== C6TNN5 ZnMc domain-containing protein in Glycine max ==

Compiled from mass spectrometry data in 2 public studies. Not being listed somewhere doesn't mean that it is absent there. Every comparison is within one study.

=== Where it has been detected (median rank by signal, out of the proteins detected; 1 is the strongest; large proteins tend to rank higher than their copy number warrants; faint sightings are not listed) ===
root; #1200 of 5500 (1 study)
radicle; #1600 of 3100 (1 study)

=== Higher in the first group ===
flooding (2 days) vs non-flooded, in wild type — roots including hypocotyl of 4-day-old soybean seedlings, cultivar Enrei — 3.3x (n=3)
flooding (2 days) vs non-flooded, in mutant line — roots including hypocotyl of 4-day-old soybean seedlings, flooding-tolerant mutant line — 2.5x (n=3)